LOC_Os10g35070 Alpha-galactosidase, Oryza sativa [A0A5S6RCE6]

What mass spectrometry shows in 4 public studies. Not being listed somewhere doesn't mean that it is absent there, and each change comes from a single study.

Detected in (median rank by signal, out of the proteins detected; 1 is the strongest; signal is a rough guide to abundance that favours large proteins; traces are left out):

• leaf (Oryza sativa with Magnaporthe oryzae) | rank 640 of 2300 (1 study)
• leaf | rank 1700 of 7700 (4 studies, 880 to 2700)
• seed | rank 2100 of 6000 (1 study)

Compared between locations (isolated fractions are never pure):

• Oryza sativa; seed vs leaf: 1.7× lower (n=3)